Title: Tb927.10.12590 (hypothetical protein, conserved) in Trypanosoma brucei

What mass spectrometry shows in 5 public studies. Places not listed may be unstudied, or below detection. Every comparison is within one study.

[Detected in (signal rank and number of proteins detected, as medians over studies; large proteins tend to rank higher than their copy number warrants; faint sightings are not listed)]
• bloodstream form  no. 530 of 3900 (1 study)
• cultured cells  no. 990 of 3600 (3 studies, 940 to 1800)

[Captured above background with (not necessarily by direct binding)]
• streptavidin pull-downs from soluble fraction of Trypanosoma brucei procyclic cells; Y14-TurboID pull-down vs parental control: quantified only in Y14 (n=2)